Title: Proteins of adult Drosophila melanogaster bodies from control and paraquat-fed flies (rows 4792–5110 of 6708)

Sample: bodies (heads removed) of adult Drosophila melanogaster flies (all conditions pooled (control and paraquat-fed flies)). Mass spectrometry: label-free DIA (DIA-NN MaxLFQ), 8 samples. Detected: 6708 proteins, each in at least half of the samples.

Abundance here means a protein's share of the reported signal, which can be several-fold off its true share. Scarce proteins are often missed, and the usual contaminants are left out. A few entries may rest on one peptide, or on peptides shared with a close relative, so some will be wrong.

4792. crhbp, IP18706p [8.3 ppm]
4793. CT35580, LD10349p [8.3 ppm]
4794. CG32316, Uncharacterized protein, isoform A [8.2 ppm]
4795. Uaf1, WD repeat-containing protein 48 homolog [8.2 ppm]
4796. Ppcdc, Phosphopantothenoylcysteine decarboxylase [8.2 ppm]
4797. CG7090, FI06485p [8.2 ppm]
4798. ash2, Set1/Ash2 histone methyltransferase complex subunit ASH2 [8.2 ppm]
4799. gi23171351, FI21235p1 [8.2 ppm]
4800. SCCRO, DCN1-like protein 1 [8.2 ppm]
4801. Dmel\CG13795, FI17140p1 [8.2 ppm]
4802. SmydA-4, SET and MYND domain containing, arthropod-specific, member 4, isoform A [8.2 ppm]
4803. gw, Protein Gawky [8.2 ppm]
4804. Dmel\CG13928, GH11843p [8.2 ppm]
4805. Dmel\CG14676, IP07793p [8.2 ppm]
4806. Dmel\CG3511, peptidylprolyl isomerase [8.2 ppm]
4807. Ssl1, General transcription factor IIH subunit [8.2 ppm]
4808. Dmel\CG10175, carboxylesterase [8.2 ppm]
4809. Edem2, alpha-1,2-Mannosidase [8.2 ppm]
4810. mio, GATOR2 complex protein Mio [8.2 ppm]
4811. Dmel\CG4678, Uncharacterized protein, isoform E [8.2 ppm]
4812. Muc11A, Mucin 11A [8.1 ppm]
4813. oys, Lysophospholipid acyltransferase 6 [8.1 ppm]
4814. gukh, Wiskott-Aldrich syndrome protein family member [8.1 ppm]
4815. Ibf1, Insulator binding factor 1, isoform A [8.1 ppm]
4816. mIF3, Mitochondrial translation initiation factor 3, isoform C [8.1 ppm]
4817. stnA, Protein stoned-A [8.1 ppm]
4818. CheA75a, Chemosensory protein A 75a [8.1 ppm]
4819. CG6316, LD47413p [8.1 ppm]
4820. Ubc84D, Ubiquitin-conjugating enzyme E2-18 kDa [8.1 ppm]
4821. mod(mdg4), Modifier of mdg4 [8.1 ppm]
4822. Argp, Acid phosphatase [8.1 ppm]
4823. Dlg5, Discs large 5, isoform A [8.1 ppm]
4824. Nhe2, Sodium/hydrogen exchanger [8.1 ppm]
4825. nsl1, Non-specific lethal 1, isoform M [8.1 ppm]
4826. Dmel\CG10804, Transporter [8.1 ppm]
4827. Dmel\CG10973, LD28549p [8.1 ppm]
4828. CG13520, DUF4821 domain-containing protein [8.1 ppm]
4829. ninaC, Neither inactivation nor afterpotential protein C [8.1 ppm]
4830. Dmel\CG2926, PHD and RING finger domain-containing protein 1 [8.1 ppm]
4831. Cyp9c1, Cytochrome P450 9c1 [8.1 ppm]
4832. Prp40, LD24714p [8.1 ppm]
4833. Noc1, Nucleolar complex protein 1 [8.1 ppm]
4834. CG13886, LD06737p1 [8.1 ppm]
4835. ppan, Protein Peter pan [8.1 ppm]
4836. MFS15, Putative inorganic phosphate cotransporter [8.1 ppm]
4837. Dmel\CG13177, FI16906p1 [8 ppm]
4838. GalT4, LD29807p [8 ppm]
4839. sl, 1-phosphatidylinositol 4,5-bisphosphate phosphodiesterase gamma [8 ppm]
4840. loqs, Protein Loquacious [8 ppm]
4841. Dmtn, Dementin, isoform H [8 ppm]
4842. out, BcDNA.LD28120 [8 ppm]
4843. Prosalpha4T2, Proteasome subunit alpha type-7-1B [8 ppm]
4844. fidipidine, Coiled-coil domain-containing protein 93 [8 ppm]
4845. zyd, Zydeco, isoform F [8 ppm]
4846. Arc2, Activity-regulated cytoskeleton associated protein 2 [8 ppm]
4847. CG13851, RT01151p [8 ppm]
4848. CG3149, Man(5)GlcNAc(2)-PP-dolichol translocation protein RFT1 [8 ppm]
4849. Pnn, Pinin, isoform B [8 ppm]
4850. lt, Vacuolar protein sorting-associated protein 41 homolog [8 ppm]
4851. dpa, DNA replication licensing factor MCM4 [8 ppm]
4852. peg, Protein pegasus [8 ppm]
4853. Dmel\CG9643, Protein-lysine N-methyltransferase CG9643 [8 ppm]
4854. Elys, Protein ELYS homolog [8 ppm]
4855. Oatp33Eb, Organic anion transporting polypeptide 33Eb [8 ppm]
4856. WDY, WD repeat-containing protein on Y chromosome [8 ppm]
4857. CYLD, Cylindromatosis, isoform D [8 ppm]
4858. BcDNA:AT17081, Uncharacterized protein, isoform G [8 ppm]
4859. bun, Protein bunched, class 2/F/G isoform [8 ppm]
4860. Cyp28c1, Probable cytochrome P450 28c1 [8 ppm]
4861. NimC1, Nimrod C1, isoform B [8 ppm]
4862. Gbeta5, Gbeta5 [7.9 ppm]
4863. Dmel\CG7889, FI07229p [7.9 ppm]
4864. Prp3, Precursor RNA processing 3, isoform A [7.9 ppm]
4865. 38B.13, FI02810p [7.9 ppm]
4866. Spn42De, RE02548p [7.9 ppm]
4867. g, AP-3 complex subunit delta [7.9 ppm]
4868. Dmel\CG13991, Uncharacterized protein [7.9 ppm]
4869. Dmel\CG7420, Uncharacterized protein, isoform B [7.9 ppm]
4870. vsg, Visgun, isoform E [7.9 ppm]
4871. Cnot4, CCR4-NOT transcription complex subunit 4, isoform K [7.9 ppm]
4872. CG8414, Polynucleotide 5'-hydroxyl-kinase NOL9 [7.9 ppm]
4873. anon-37Cs, Protein anon-37Cs [7.9 ppm]
4874. anon-WO0107627.3, RE46159p [7.9 ppm]
4875. CT21241, FI21454p1 [7.9 ppm]
4876. Sesn, Sestrin homolog [7.9 ppm]
4877. adp, Adipose protein [7.9 ppm]
4878. anon-WO0140519.73, CG7953 protein [7.9 ppm]
4879. Dmel\CG10581, IP06402p [7.9 ppm]
4880. kuk, Kugelkern, isoform A [7.9 ppm]
4881. Psn, Presenilin homolog [7.9 ppm]
4882. Dmel\CG6454, Uncharacterized protein, isoform C [7.8 ppm]
4883. Cox17, Cytochrome c oxidase copper chaperone [7.8 ppm]
4884. Dmel\CG6106, Allantoinase [7.8 ppm]
4885. CG18633, FI03229p [7.8 ppm]
4886. TfIIFbeta, General transcription factor IIF subunit 2 [7.8 ppm]
4887. Dmel\CG13605, LP20373p [7.8 ppm]
4888. Dmel\CG9536, LD47671p [7.8 ppm]
4889. Prp5, RNA helicase [7.8 ppm]
4890. Cyp4d8, Cytochrome P450 4d8 [7.8 ppm]
4891. l(2)k09848, LD47540p [7.8 ppm]
4892. yrt, Moesin/ezrin/radixin homolog 1 [7.8 ppm]
4893. puf, Ubiquitin carboxyl-terminal hydrolase puf [7.8 ppm]
4894. Cyp6a22, Cytochrome P450 6a22 [7.8 ppm]
4895. anchor, Anchor, isoform B [7.8 ppm]
4896. Dmel\CG6310, AT03632p [7.8 ppm]
4897. stai, Stathmin, isoform D [7.8 ppm]
4898. Srpk79D, Serine-arginine protein kinase at 79D, isoform K [7.8 ppm]
4899. Dmel\CG8236, AT23003p [7.7 ppm]
4900. Dmel\CG11977, SCP domain-containing protein [7.7 ppm]
4901. PIP5K59B, Phosphatidylinositol 4-phosphate 5-kinase 59B, isoform G [7.7 ppm]
4902. TotX, Protein Turandot X [7.7 ppm]
4903. CG3792, Mannose-P-dolichol utilization defect 1 protein homolog [7.7 ppm]
4904. Dmel\CG15543, Uncharacterized protein, isoform A [7.7 ppm]
4905. Dmel\CG13743, Putative sodium-coupled neutral amino acid transporter 11 [7.7 ppm]
4906. Trs33, Trafficking protein particle complex subunit 6B [7.7 ppm]
4907. Aladin, Aladin [7.7 ppm]
4908. Dmel\CG11839, ZNF380 coiled-coil domain-containing protein [7.7 ppm]
4909. CG12584, Trichohyalin [7.7 ppm]
4910. Heatr1, HEAT repeat-containing protein 1 homolog [7.7 ppm]
4911. Dmel\CG3719, EG:132E8.3 protein [7.7 ppm]
4912. Syx4, Syntaxin-4 [7.7 ppm]
4913. Ubc87F, CG9602 protein [7.7 ppm]
4914. CT25774, CG8997 protein [7.7 ppm]
4915. Dhfr, Dihydrofolate reductase [7.7 ppm]
4916. Dmel\CG8500, FI18258p1 [7.7 ppm]
4917. p120ctn, Adherens junction protein p120 [7.7 ppm]
4918. CT11439, Leucine-rich repeat-containing protein 59 [7.7 ppm]
4919. Dmel\CG1998, RE26969p [7.7 ppm]
4920. Grik, Grik, isoform C [7.7 ppm]
4921. Est-Q, Carboxylic ester hydrolase [7.7 ppm]
4922. Vps8, Vacuolar protein sorting-associated protein 8 homolog [7.6 ppm]
4923. Liprin-beta, AT31531p [7.6 ppm]
4924. drongo, Drongo, isoform F [7.6 ppm]
4925. Root, Rootletin, isoform D [7.6 ppm]
4926. Atg5, Autophagy protein 5 [7.6 ppm]
4927. Dmel\CG14812, Late endosomal/lysosomal adaptor and MAPK and MTOR activator 5 [7.6 ppm]
4928. anon-WO0118547.264, RH14937p [7.6 ppm]
4929. Ndc1, Nucleoporin Ndc1 [7.6 ppm]
4930. Dmel\CG10505, Uncharacterized protein [7.6 ppm]
4931. Dmel\CG8245, FI18173p1 [7.6 ppm]
4932. Ptp69D, Tyrosine-protein phosphatase 69D [7.6 ppm]
4933. Dmel\CG6980, GH10293p [7.6 ppm]
4934. Dmel\CG3984, Uncharacterized protein [7.6 ppm]
4935. Iru, E3 ubiquitin-protein ligase Iruka [7.6 ppm]
4936. U2af38, Splicing factor U2af 38 kDa subunit [7.6 ppm]
4937. CG3884, SD23764p [7.6 ppm]
4938. CG4951, Uncharacterized protein CG4951 [7.6 ppm]
4939. Cdk12, Cyclin-dependent kinase 12 [7.6 ppm]
4940. TBC1D5, GH10459p [7.6 ppm]
4941. mRNA-cap, mRNA-capping enzyme [7.5 ppm]
4942. Tim10, Mitochondrial import inner membrane translocase subunit Tim10 [7.5 ppm]
4943. CT42388, LD08641p [7.5 ppm]
4944. BG:DS01068.11, RING-type E3 ubiquitin transferase [7.5 ppm]
4945. ed, Echinoid, isoform A [7.5 ppm]
4946. IntS1, Integrator complex subunit 1 [7.5 ppm]
4947. CG8202, VPS35 endosomal protein sorting factor-like [7.5 ppm]
4948. prod, Regulatory protein zeste [7.5 ppm]
4949. l(1)G0020, RNA cytidine acetyltransferase [7.5 ppm]
4950. dop, Non-specific serine/threonine protein kinase [7.5 ppm]
4951. Dmel\CG5758, FI05614p [7.5 ppm]
4952. CG8745, Alanine--glyoxylate aminotransferase 2-like [7.5 ppm]
4953. Dmel\CG14339, FI19356p1 [7.5 ppm]
4954. Dscam1, Cell adhesion molecule Dscam1 [7.5 ppm]
4955. G6p, FI19814p1 [7.5 ppm]
4956. CDC40, Pre-mRNA-processing factor 17 [7.5 ppm]
4957. CG1785, Ribosome biogenesis protein NOP53 [7.5 ppm]
4958. U4-U6-60K, SD09427p [7.5 ppm]
4959. BG:DS04929.1, Anoctamin [7.5 ppm]
4960. Dmel\CG13010, GEO11551p1 [7.5 ppm]
4961. Dmel\CG15894, Uncharacterized protein, isoform B [7.4 ppm]
4962. GatB, Glutamyl-tRNA(Gln) amidotransferase subunit B, mitochondrial [7.4 ppm]
4963. RecQ5, DNA helicase [7.4 ppm]
4964. BG642167, BG642167 [7.4 ppm]
4965. Vha36-2, FI16532p1 [7.4 ppm]
4966. BtbVII, BTB-protein-VII, isoform F [7.4 ppm]
4967. Tnpo-SR, Transportin-3 [7.4 ppm]
4968. mrj, Mrj, isoform E [7.4 ppm]
4969. Dmel\CG11333, Isochorismatase domain-containing protein 1 [7.4 ppm]
4970. Dmel\CG31524, Procollagen-proline 4-dioxygenase [7.4 ppm]
4971. Nhe3, Sodium/hydrogen exchanger [7.4 ppm]
4972. CG4831, Uncharacterized protein, isoform E [7.4 ppm]
4973. ca, Claret, isoform A [7.4 ppm]
4974. clumsy, Clumsy, isoform B [7.4 ppm]
4975. Dmel\CG9624, FI01135p [7.4 ppm]
4976. CG14261, Uncharacterized protein, isoform G [7.4 ppm]
4977. Vps52, Vacuolar protein sorting-associated protein 52 homolog [7.4 ppm]
4978. Wdr82, WD repeat-containing protein 82 [7.4 ppm]
4979. IA-2, IA-2 protein tyrosine phosphatase, isoform C [7.4 ppm]
4980. Pym, Partner of Y14 and mago [7.4 ppm]
4981. Nelf-E, Negative elongation factor E [7.4 ppm]
4982. Trl, Transcription activator GAGA [7.4 ppm]
4983. tutl, Protein turtle [7.4 ppm]
4984. Dmel\CG5404, GH25012p [7.4 ppm]
4985. BcDNA:AT30770, GEO08823p1 [7.4 ppm]
4986. Cyp6u1, Probable cytochrome P450 6u1 [7.4 ppm]
4987. FRG1, Protein FRG1 homolog [7.4 ppm]
4988. Dmel\CG32017, FI18814p1 [7.4 ppm]
4989. Dmel\CG14651, DHC_N2 domain-containing protein [7.4 ppm]
4990. serp, FI03450p [7.4 ppm]
4991. Dmel\CG7246, RE67794p [7.3 ppm]
4992. Rbf, Retinoblastoma family protein [7.3 ppm]
4993. Dmel\CG15611, Uncharacterized protein, isoform A [7.3 ppm]
4994. Arr2, Phosrestin-1 [7.3 ppm]
4995. St3, Sulfotransferase 3, isoform C [7.3 ppm]
4996. Dmel\CG11475, Sugar phosphate phosphatase [7.3 ppm]
4997. Dmel\CG6607, Coiled-coil domain-containing protein 128 [7.3 ppm]
4998. cg5800, RNA helicase [7.3 ppm]
4999. CG12084, Protein zer-1 homolog [7.3 ppm]
5000. mim, Missing-in-metastasis, isoform F [7.3 ppm]
5001. Dmel\CG13994, E3 ubiquitin-protein ligase PPP1R11 [7.3 ppm]
5002. Dup99B, Ductus ejaculatorius peptide 99B [7.3 ppm]
5003. ple, Tyrosine 3-monooxygenase [7.3 ppm]
5004. Hasp, Hig-anchoring scaffold protein, isoform G [7.3 ppm]
5005. rumpel, FI02094p [7.3 ppm]
5006. Dmel\CG11710, Uncharacterized protein, isoform B [7.3 ppm]
5007. Dmel\CG12091, Protein phosphatase [7.3 ppm]
5008. Dmel\CG6006, IP17430p [7.3 ppm]
5009. Dmel\CG15019, GEO12024p1 [7.3 ppm]
5010. Dmel\CG42336, Uncharacterized protein, isoform D [7.3 ppm]
5011. robl62A, Dynein light chain roadblock [7.3 ppm]
5012. Dmel\CG7716, Gamma-tubulin complex component [7.3 ppm]
5013. Pten, Phosphatidylinositol 3,4,5-trisphosphate 3-phosphatase and dual-specificity protein phosphatase PTEN [7.2 ppm]
5014. Dmel\CG2812, WD_REPEATS_REGION domain-containing protein [7.2 ppm]
5015. Polr2G, DNA-directed RNA polymerase II subunit RPB7 [7.2 ppm]
5016. tst, LD23303p [7.2 ppm]
5017. Eip63E, Ecdysone-induced protein 63E, isoform N [7.2 ppm]
5018. TfIIFalpha, General transcription factor IIF subunit 1 [7.2 ppm]
5019. CG30493;CG30496;l(2)08492, RE73310p [7.2 ppm]
5020. CG15413, Uncharacterized protein, isoform A [7.2 ppm]
5021. Dmel\CG5986, Replication stress response regulator SDE2 [7.2 ppm]
5022. x16, Serine/arginine-rich splicing factor x16 [7.2 ppm]
5023. gek, Serine/threonine-protein kinase Genghis Khan [7.2 ppm]
5024. Lnk, Lnk, isoform D [7.2 ppm]
5025. SP193, EG:BACR7A4.3 protein [7.2 ppm]
5026. Dmel\CG9135, CG9135 protein [7.2 ppm]
5027. dmCG14767, Lysosomal-associated transmembrane protein [7.2 ppm]
5028. dlp, Dally-like, isoform A [7.2 ppm]
5029. Sema1b, MIP07328p [7.2 ppm]
5030. OtopLc, Proton channel OtopLc [7.2 ppm]
5031. CG14722, WD repeat-containing protein 55 homolog [7.2 ppm]
5032. CG2691, RRP12-like protein [7.2 ppm]
5033. Mekk1, Mekk1, isoform B [7.2 ppm]
5034. Dmel\CG33966, CRAL-TRIO domain-containing protein [7.2 ppm]
5035. Sgs5, Salivary glue protein Sgs-5 [7.2 ppm]
5036. Dmel\CG34175, GEO11021p1 [7.2 ppm]
5037. Dmel\CG2065, NADP-retinol dehydrogenase [7.2 ppm]
5038. fipi, Factor of interpulse interval [7.2 ppm]
5039. Dmel\CG15877, IP09724p [7.2 ppm]
5040. Ptpmeg, Tyrosine-protein phosphatase [7.2 ppm]
5041. Dmel\CG14391, FI08238p [7.2 ppm]
5042. JhI-21, Amino acid transporter protein JHI-21 [7.2 ppm]
5043. CG11008, Uncharacterized protein, isoform A [7.1 ppm]
5044. mRpL48, Mitochondrial ribosomal protein L48, isoform A [7.1 ppm]
5045. Dmel\CG34457, IP12443p [7.1 ppm]
5046. Dmel\CG9018, Uncharacterized protein, isoform A [7.1 ppm]
5047. FucTA, Glycoprotein 3-alpha-L-fucosyltransferase A [7.1 ppm]
5048. Naa35, N-alpha-acetyltransferase 35, NatC auxiliary subunit homolog [7.1 ppm]
5049. Mia40, GEO12235p1 [7.1 ppm]
5050. SMC3, Structural maintenance of chromosomes protein [7.1 ppm]
5051. Dmel\CG12279, Sulfurtransferase [7.1 ppm]
5052. Ccp84Ab, Ccp84Ab [7.1 ppm]
5053. vap, GH13542p [7.1 ppm]
5054. Sin3A, Sin3A, isoform G [7.1 ppm]
5055. Dmel\CG2898, MIP04782p [7.1 ppm]
5056. Smyd5, Protein-lysine N-trimethyltransferase SMYD5 [7.1 ppm]
5057. PGAP5, Metallophosphoesterase 1 homolog [7.1 ppm]
5058. pths, ATP-dependent RNA helicase DDX47 [7.1 ppm]
5059. Myo28B1, Myosin 28B1, isoform B [7.1 ppm]
5060. Thg, Probable tRNA(His) guanylyltransferase [7.1 ppm]
5061. Pde6, cGMP-specific 3',5'-cyclic phosphodiesterase [7.1 ppm]
5062. park, E3 ubiquitin-protein ligase parkin [7.1 ppm]
5063. PAN3, PAN2-PAN3 deadenylation complex subunit PAN3 [7.1 ppm]
5064. pyd, Polychaetoid, isoform O [7.1 ppm]
5065. CG12825-RA, IP04228p [7.1 ppm]
5066. Sh, Potassium voltage-gated channel protein Shaker [7.1 ppm]
5067. psq, Pipsqueak, isoform O [7.1 ppm]
5068. ste14, Protein-S-isoprenylcysteine O-methyltransferase [7 ppm]
5069. Alg-2, Apoptosis-linked gene-2 [7 ppm]
5070. Oatp74D, Solute carrier organic anion transporter family member 74D [7 ppm]
5071. kis, Kismet, isoform C [7 ppm]
5072. Abca3, ATP binding cassette subfamily A, isoform B [7 ppm]
5073. Dmel\CG2124, CG2124 [7 ppm]
5074. mdu, Meduse [7 ppm]
5075. FER, Tyrosine-protein kinase Fer [7 ppm]
5076. Trm1, tRNA (guanine(26)-N(2))-dimethyltransferase [7 ppm]
5077. Dmel\CG3706, EG:BACR7A4.20 protein [7 ppm]
5078. nudE, Nuclear distribution protein nudE homolog [7 ppm]
5079. BG:DS04862.2, GEO02132p1 [7 ppm]
5080. jtb, Jetboil [7 ppm]
5081. Dmel\CG13891, IP07763p [7 ppm]
5082. Dmel\CG10822, GEO12048p1 [7 ppm]
5083. Dmel\CG11920, FI08810p [7 ppm]
5084. CG42540, Band 7 protein CG42540 [7 ppm]
5085. CG3434, Queuine tRNA-ribosyltransferase accessory subunit 2 [7 ppm]
5086. BORCS5, BLOC-1-related complex subunit 5 [7 ppm]
5087. PH4alphaEFB, Procollagen-proline 4-dioxygenase [7 ppm]
5088. CT15357, RE54577p [7 ppm]
5089. Dmel\CG5556, Uncharacterized protein, isoform A [7 ppm]
5090. witty, IP04187p [6.9 ppm]
5091. f-cup, Flyers-cup, isoform F [6.9 ppm]
5092. CG17486, Asparagine synthetase domain-containing protein CG17486 [6.9 ppm]
5093. sphinx1, Sphinx1 [6.9 ppm]
5094. Cyp4d1, Cytochrome P450 4d1 [6.9 ppm]
5095. Tim9a, Mitochondrial import inner membrane translocase subunit Tim9 [6.9 ppm]
5096. HP1b, FI06908p [6.9 ppm]
5097. Dmel\CG14646, RE35255p [6.9 ppm]
5098. Dmel\CG15429, Cytochrome b5 domain-containing protein 1 [6.9 ppm]
5099. beta4GalT7, Beta-1,4-galactosyltransferase 7 [6.9 ppm]
5100. ssp3, LD01527p [6.9 ppm]
5101. EP2317, Uncharacterized protein, isoform A [6.9 ppm]
5102. eIF3g2, Eukaryotic translation initiation factor 3 subunit G-2 [6.9 ppm]
5103. CG12982, AT08232p [6.9 ppm]
5104. wb, Wing blister, isoform B [6.9 ppm]
5105. EG:8D8.3, EG:8D8.3 protein [6.9 ppm]
5106. Dim1, Thioredoxin-like protein [6.9 ppm]
5107. Dmel\CG6036, CG6036 protein [6.9 ppm]
5108. subdued, Anoctamin [6.9 ppm]
5109. Dmel\CG30002, Peptidase S1 domain-containing protein [6.9 ppm]
5110. Dmel\CG3544, Xylulose kinase [6.9 ppm]